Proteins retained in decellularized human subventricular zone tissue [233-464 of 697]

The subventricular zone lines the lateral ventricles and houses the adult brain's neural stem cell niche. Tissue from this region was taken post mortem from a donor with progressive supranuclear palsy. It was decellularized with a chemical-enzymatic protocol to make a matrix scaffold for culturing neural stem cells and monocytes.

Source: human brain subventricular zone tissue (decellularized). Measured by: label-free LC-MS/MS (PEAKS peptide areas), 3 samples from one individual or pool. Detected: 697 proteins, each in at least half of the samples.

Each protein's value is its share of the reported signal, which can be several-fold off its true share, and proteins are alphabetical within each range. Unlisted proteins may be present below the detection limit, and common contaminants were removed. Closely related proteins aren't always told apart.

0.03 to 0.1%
{"gene": "ABAT", "description": "4-aminobutyrate aminotransferase, mitochondrial"}
{"gene": "ACTR1A", "description": "Alpha-centractin"}
{"gene": "ADD2", "description": "Beta-adducin"}
{"gene": "ALB", "description": "Albumin"}
{"gene": "AP2A1", "description": "AP-2 complex subunit alpha-1"}
{"gene": "ARHGAP35", "description": "Rho GTPase-activating protein 35"}
{"gene": "ATP1A4", "description": "Sodium/potassium-transporting ATPase subunit alpha-4"}
{"gene": "ATP2A2", "description": "Sarcoplasmic/endoplasmic reticulum calcium ATPase 2"}
{"gene": "ATP2B2", "description": "Plasma membrane calcium-transporting ATPase 2"}
{"gene": "ATP2B4", "description": "Plasma membrane calcium-transporting ATPase 4"}
{"gene": "CALR", "description": "Calreticulin"}
{"gene": "CARNS1", "description": "Carnosine synthase 1"}
{"gene": "CLIC4", "description": "Chloride intracellular channel protein 4"}
{"gene": "CNDP2", "description": "Cytosolic non-specific dipeptidase"}
{"gene": "COL3A1", "description": "Collagen alpha-1(III) chain"}
{"gene": "COL4A1", "description": "Collagen alpha-1(IV) chain"}
{"gene": "COX5B", "description": "Cytochrome c oxidase subunit 5B, mitochondrial"}
{"gene": "CRYM", "description": "Ketimine reductase mu-crystallin"}
{"gene": "DNM1L", "description": "Dynamin-1-like protein"}
{"gene": "EHD3", "description": "EH domain-containing protein 3"}
{"gene": "FSCN1", "description": "Fascin"}
{"gene": "FTH1", "description": "Ferritin heavy chain"}
{"gene": "GDI2", "description": "Rab GDP dissociation inhibitor beta"}
{"gene": "GNA13", "description": "Guanine nucleotide-binding protein subunit alpha-13"}
{"gene": "GNAQ", "description": "Guanine nucleotide-binding protein G(q) subunit alpha"}
{"gene": "GNG7", "description": "Guanine nucleotide-binding protein G(I)/G(S)/G(O) subunit gamma-7"}
{"gene": "GRIA3", "description": "Glutamate receptor 3"}
{"gene": "HAPLN2", "description": "Hyaluronan and proteoglycan link protein 2"}
{"gene": "HNRNPA1", "description": "Heterogeneous nuclear ribonucleoprotein A1"}
{"gene": "HNRNPA1L2", "description": "Heterogeneous nuclear ribonucleoprotein A1-like 2"}
{"gene": "HNRNPM", "description": "Heterogeneous nuclear ribonucleoprotein M"}
{"gene": "HPCA", "description": "Neuron-specific calcium-binding protein hippocalcin"}
{"gene": "HPCAL1", "description": "Hippocalcin-like protein 1"}
{"gene": "HSP90B1", "description": "Endoplasmin"}
{"gene": "HSPA6", "description": "Heat shock 70 kDa protein 6"}
{"gene": "HSPB1", "description": "Heat shock protein beta-1"}
{"gene": "LANCL1", "description": "Glutathione S-transferase LANCL1"}
{"gene": "MAOB", "description": "Amine oxidase [flavin-containing] B"}
{"gene": "MYO5B", "description": "Unconventional myosin-Vb"}
{"gene": "NAPB", "description": "Beta-soluble NSF attachment protein"}
{"gene": "NDUFA9", "description": "NADH dehydrogenase [ubiquinone] 1 alpha subcomplex subunit 9, mitochondrial"}
{"gene": "NDUFV1", "description": "NADH dehydrogenase [ubiquinone] flavoprotein 1, mitochondrial"}
{"gene": "NNT", "description": "NAD(P) transhydrogenase, mitochondrial"}
{"gene": "OMG", "description": "Oligodendrocyte-myelin glycoprotein"}
{"gene": "PARP1", "description": "Poly [ADP-ribose] polymerase 1"}
{"gene": "PDIA3", "description": "Protein disulfide-isomerase A3"}
{"gene": "PFKL", "description": "ATP-dependent 6-phosphofructokinase, liver type"}
{"gene": "PFKM", "description": "ATP-dependent 6-phosphofructokinase, muscle type"}
{"gene": "PGK1", "description": "Phosphoglycerate kinase 1"}
{"gene": "PIP4K2A", "description": "Phosphatidylinositol 5-phosphate 4-kinase type-2 alpha"}
{"gene": "PRDX2", "description": "Peroxiredoxin-2"}
{"gene": "PYGM", "description": "Glycogen phosphorylase, muscle form"}
{"gene": "SEPTIN11", "description": "Septin-11"}
{"gene": "SFXN1", "description": "Sideroflexin-1"}
{"gene": "SH3GLB1", "description": "Endophilin-B1"}
{"gene": "SIRPA", "description": "Tyrosine-protein phosphatase non-receptor type substrate 1"}
{"gene": "SPTBN4", "description": "Spectrin beta chain, non-erythrocytic 4"}
{"gene": "SUCLA2", "description": "Succinate--CoA ligase [ADP-forming] subunit beta, mitochondrial"}
{"gene": "SYNJ1", "description": "Synaptojanin-1"}
{"gene": "TBCB", "description": "Tubulin-folding cofactor B"}
{"gene": "TPI1", "description": "Triosephosphate isomerase"}
{"gene": "VCP", "description": "Transitional endoplasmic reticulum ATPase"}
{"gene": "VDAC3", "description": "Non-selective voltage-gated ion channel VDAC3"}

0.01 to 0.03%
{"gene": "ACLY", "description": "ATP-citrate synthase"}
{"gene": "ACO2", "description": "Aconitate hydratase, mitochondrial"}
{"gene": "ACOT7", "description": "Cytosolic acyl coenzyme A thioester hydrolase"}
{"gene": "ACTN2", "description": "Alpha-actinin-2"}
{"gene": "ACTN4", "description": "Alpha-actinin-4"}
{"gene": "ALDOC", "description": "Fructose-bisphosphate aldolase C"}
{"gene": "AMPH", "description": "Amphiphysin"}
{"gene": "ANK3", "description": "Ankyrin-3"}
{"gene": "ANXA5", "description": "Annexin A5"}
{"gene": "AP2A2", "description": "AP-2 complex subunit alpha-2"}
{"gene": "AP2B1", "description": "AP-2 complex subunit beta"}
{"gene": "AP2M1", "description": "AP-2 complex subunit mu"}
{"gene": "ATAT1", "description": "Alpha-tubulin N-acetyltransferase 1"}
{"gene": "ATP2B1", "description": "Plasma membrane calcium-transporting ATPase 1"}
{"gene": "ATP2B3", "description": "Plasma membrane calcium-transporting ATPase 3"}
{"gene": "ATP5MG", "description": "ATP synthase F(0) complex subunit g, mitochondrial"}
{"gene": "ATP5PB", "description": "ATP synthase peripheral stalk subunit b, mitochondrial"}
{"gene": "ATP6V0A1", "description": "V-type proton ATPase 116 kDa subunit a 1"}
{"gene": "ATP6V0D1", "description": "V-type proton ATPase subunit d 1"}
{"gene": "ATP6V1E1", "description": "V-type proton ATPase subunit E 1"}
{"gene": "ATP8A1", "description": "Phospholipid-transporting ATPase IA"}
{"gene": "BCAN", "description": "Brevican core protein"}
{"gene": "C3", "description": "Complement C3"}
{"gene": "CAND1", "description": "Cullin-associated NEDD8-dissociated protein 1"}
{"gene": "CCT2", "description": "T-complex protein 1 subunit beta"}
{"gene": "CCT6A", "description": "T-complex protein 1 subunit zeta"}
{"gene": "CCT6B", "description": "T-complex protein 1 subunit zeta-2"}
{"gene": "CCT8", "description": "T-complex protein 1 subunit theta"}
{"gene": "CD44", "description": "CD44 antigen"}
{"gene": "CDC42EP1", "description": "Cdc42 effector protein 1"}
{"gene": "CDH13", "description": "Cadherin-13"}
{"gene": "CEND1", "description": "Cell cycle exit and neuronal differentiation protein 1"}
{"gene": "CFL1", "description": "Cofilin-1"}
{"gene": "CKMT1A", "description": "Creatine kinase U-type, mitochondrial"}
{"gene": "CLASP2", "description": "CLIP-associating protein 2"}
{"gene": "COL6A1", "description": "Collagen alpha-1(VI) chain"}
{"gene": "COL6A3", "description": "Collagen alpha-3(VI) chain"}
{"gene": "COX4I1", "description": "Cytochrome c oxidase subunit 4 isoform 1, mitochondrial"}
{"gene": "COX5A", "description": "Cytochrome c oxidase subunit 5A, mitochondrial"}
{"gene": "COX6B1", "description": "Cytochrome c oxidase subunit 6B1"}
{"gene": "CTNNA2", "description": "Catenin alpha-2"}
{"gene": "CTNNB1", "description": "Catenin beta-1"}
{"gene": "DAAM2", "description": "Disheveled-associated activator of morphogenesis 2"}
{"gene": "DBI", "description": "Acyl-CoA-binding protein"}
{"gene": "DBN1", "description": "Drebrin"}
{"gene": "DDX17", "description": "Probable ATP-dependent RNA helicase DDX17"}
{"gene": "DDX3X", "description": "ATP-dependent RNA helicase DDX3X"}
{"gene": "DHX9", "description": "ATP-dependent RNA helicase A"}
{"gene": "DNAH5", "description": "Dynein axonemal heavy chain 5"}
{"gene": "DNAJA2", "description": "DnaJ homolog subfamily A member 2"}
{"gene": "DNAJB2", "description": "DnaJ homolog subfamily B member 2"}
{"gene": "DPYSL3", "description": "Dihydropyrimidinase-related protein 3"}
{"gene": "DSTN", "description": "Destrin"}
{"gene": "EHD1", "description": "EH domain-containing protein 1"}
{"gene": "EIF1AX", "description": "Eukaryotic translation initiation factor 1A, X-chromosomal"}
{"gene": "EIF3F", "description": "Eukaryotic translation initiation factor 3 subunit F"}
{"gene": "ERMN", "description": "Ermin"}
{"gene": "ESYT1", "description": "Extended synaptotagmin-1"}
{"gene": "EZR", "description": "Ezrin"}
{"gene": "FGG", "description": "Fibrinogen gamma chain"}
{"gene": "FHL1", "description": "Four and a half LIM domains protein 1"}
{"gene": "FMNL2", "description": "Formin-like protein 2"}
{"gene": "FYN", "description": "Tyrosine-protein kinase Fyn"}
{"gene": "GANAB", "description": "Neutral alpha-glucosidase AB"}
{"gene": "GLS", "description": "Glutaminase kidney isoform, mitochondrial"}
{"gene": "GNA11", "description": "Guanine nucleotide-binding protein subunit alpha-11"}
{"gene": "GNAZ", "description": "Guanine nucleotide-binding protein G(z) subunit alpha"}
{"gene": "GPRC5B", "description": "G-protein coupled receptor family C group 5 member B"}
{"gene": "HADHB", "description": "Trifunctional enzyme subunit beta, mitochondrial"}
{"gene": "HEPACAM", "description": "Hepatic and glial cell adhesion molecule"}
{"gene": "HNRNPA3", "description": "Heterogeneous nuclear ribonucleoprotein A3"}
{"gene": "HNRNPH2", "description": "Heterogeneous nuclear ribonucleoprotein H2"}
{"gene": "HNRNPK", "description": "Heterogeneous nuclear ribonucleoprotein K"}
{"gene": "HNRNPU", "description": "Heterogeneous nuclear ribonucleoprotein U"}
{"gene": "HP", "description": "Haptoglobin"}
{"gene": "HSPA9", "description": "Stress-70 protein, mitochondrial"}
{"gene": "HSPD1", "description": "60 kDa heat shock protein, mitochondrial"}
{"gene": "HSPG2", "description": "Basement membrane-specific heparan sulfate proteoglycan core protein"}
{"gene": "IGHM", "description": "Immunoglobulin heavy constant mu"}
{"gene": "IMMT", "description": "MICOS complex subunit MIC60"}
{"gene": "IQSEC1", "description": "IQ motif and SEC7 domain-containing protein 1"}
{"gene": "KIF5B", "description": "Kinesin-1 heavy chain"}
{"gene": "KIF5C", "description": "Kinesin heavy chain isoform 5C"}
{"gene": "LLGL1", "description": "Lethal(2) giant larvae protein homolog 1"}
{"gene": "LMNB2", "description": "Lamin-B2"}
{"gene": "LY6H", "description": "Lymphocyte antigen 6H"}
{"gene": "MACROH2A1", "description": "Core histone macro-H2A.1"}
{"gene": "MAG", "description": "Myelin-associated glycoprotein"}
{"gene": "MAOA", "description": "Amine oxidase [flavin-containing] A"}
{"gene": "MAP2K1", "description": "Dual specificity mitogen-activated protein kinase kinase 1"}
{"gene": "MAPK9", "description": "Mitogen-activated protein kinase 9"}
{"gene": "MAPRE2", "description": "Microtubule-associated protein RP/EB family member 2"}
{"gene": "MATR3", "description": "Matrin-3"}
{"gene": "MDH2", "description": "Malate dehydrogenase, mitochondrial"}
{"gene": "MSN", "description": "Moesin"}
{"gene": "MT-CO2", "description": "Cytochrome c oxidase subunit 2"}
{"gene": "MTMR2", "description": "Phosphatidylinositol-3,5-bisphosphate 3-phosphatase MTMR2"}
{"gene": "MYO18A", "description": "Unconventional myosin-XVIIIa"}
{"gene": "MYO1D", "description": "Unconventional myosin-Id"}
{"gene": "NDRG2", "description": "Protein NDRG2"}
{"gene": "NDUFA10", "description": "NADH dehydrogenase [ubiquinone] 1 alpha subcomplex subunit 10, mitochondrial"}
{"gene": "NDUFS1", "description": "NADH-ubiquinone oxidoreductase 75 kDa subunit, mitochondrial"}
{"gene": "NIPSNAP1", "description": "Protein NipSnap homolog 1"}
{"gene": "NME1", "description": "Nucleoside diphosphate kinase A"}
{"gene": "NME2", "description": "Nucleoside diphosphate kinase B"}
{"gene": "NPEPPS", "description": "Puromycin-sensitive aminopeptidase"}
{"gene": "NPM1", "description": "Nucleophosmin"}
{"gene": "PADI2", "description": "Protein-arginine deiminase type-2"}
{"gene": "PC", "description": "Pyruvate carboxylase, mitochondrial"}
{"gene": "PCBP1", "description": "Poly(rC)-binding protein 1"}
{"gene": "PCBP2", "description": "Poly(rC)-binding protein 2"}
{"gene": "PCLO", "description": "Protein piccolo"}
{"gene": "PEA15", "description": "Astrocytic phosphoprotein PEA-15"}
{"gene": "PHB1", "description": "Prohibitin 1"}
{"gene": "PHF24", "description": "PHD finger protein 24"}
{"gene": "PHYHIPL", "description": "Phytanoyl-CoA hydroxylase-interacting protein-like"}
{"gene": "PIP4K2B", "description": "Phosphatidylinositol 5-phosphate 4-kinase type-2 beta"}
{"gene": "PLLP", "description": "Plasmolipin"}
{"gene": "PMP2", "description": "Myelin P2 protein"}
{"gene": "PPME1", "description": "Protein phosphatase methylesterase 1"}
{"gene": "PPP2CA", "description": "Serine/threonine-protein phosphatase 2A catalytic subunit alpha isoform"}
{"gene": "PPP2CB", "description": "Serine/threonine-protein phosphatase 2A catalytic subunit beta isoform"}
{"gene": "PPP2R1B", "description": "Serine/threonine-protein phosphatase 2A 65 kDa regulatory subunit A beta isoform"}
{"gene": "PRKAR1A", "description": "cAMP-dependent protein kinase type I-alpha regulatory subunit"}
{"gene": "PRKAR2B", "description": "cAMP-dependent protein kinase type II-beta regulatory subunit"}
{"gene": "PRKCE", "description": "Protein kinase C epsilon type"}
{"gene": "PSAT1", "description": "Phosphoserine aminotransferase"}
{"gene": "QDPR", "description": "Dihydropteridine reductase"}
{"gene": "RAB2A", "description": "Ras-related protein Rab-2A"}
{"gene": "RAB5A", "description": "Ras-related protein Rab-5A"}
{"gene": "RAB5B", "description": "Ras-related protein Rab-5B"}
{"gene": "RAB5C", "description": "Ras-related protein Rab-5C"}
{"gene": "RALA", "description": "Ras-related protein Ral-A"}
{"gene": "RAP1A", "description": "Ras-related protein Rap-1A"}
{"gene": "RAP1B", "description": "Ras-related protein Rap-1b"}
{"gene": "RDX", "description": "Radixin"}
{"gene": "RHOG", "description": "Rho-related GTP-binding protein RhoG"}
{"gene": "RPH3A", "description": "Rabphilin-3A"}
{"gene": "RTN1", "description": "Reticulon-1"}
{"gene": "RTN3", "description": "Reticulon-3"}
{"gene": "RTN4", "description": "Reticulon-4"}
{"gene": "SACS", "description": "Sacsin"}
{"gene": "SBF1", "description": "Myotubularin-related protein 5"}
{"gene": "SCARB2", "description": "Lysosome membrane protein 2"}
{"gene": "SCRN1", "description": "Secernin-1"}
{"gene": "SEC14L2", "description": "SEC14-like protein 2"}
{"gene": "SEPTIN2", "description": "Septin-2"}
{"gene": "SEPTIN4", "description": "Septin-4"}
{"gene": "SLC1A3", "description": "Excitatory amino acid transporter 1"}
{"gene": "SLC25A3", "description": "Solute carrier family 25 member 3"}
{"gene": "SLC44A1", "description": "Choline transporter-like protein 1"}
{"gene": "SNX12", "description": "Sorting nexin-12"}
{"gene": "SPTB", "description": "Spectrin beta chain, erythrocytic"}
{"gene": "SUCLG1", "description": "Succinate--CoA ligase [ADP/GDP-forming] subunit alpha, mitochondrial"}
{"gene": "SYN2", "description": "Synapsin-2"}
{"gene": "SYN3", "description": "Synapsin-3"}
{"gene": "TNR", "description": "Tenascin-R"}
{"gene": "TOMM70", "description": "Mitochondrial import receptor subunit TOM70"}
{"gene": "TRIM2", "description": "Tripartite motif-containing protein 2"}
{"gene": "TUFM", "description": "Elongation factor Tu, mitochondrial"}
{"gene": "UBE2N", "description": "Ubiquitin-conjugating enzyme E2 N"}
{"gene": "UQCRC1", "description": "Cytochrome b-c1 complex subunit 1, mitochondrial"}
{"gene": "UQCRC2", "description": "Cytochrome b-c1 complex subunit 2, mitochondrial"}
{"gene": "VAMP1", "description": "Vesicle-associated membrane protein 1"}
{"gene": "VAMP2", "description": "Vesicle-associated membrane protein 2"}
{"gene": "VARS1", "description": "Valine--tRNA ligase"}
{"gene": "VDAC2", "description": "Non-selective voltage-gated ion channel VDAC2"}
{"gene": "WDR1", "description": "WD repeat-containing protein 1"}
{"gene": "YES1", "description": "Tyrosine-protein kinase Yes"}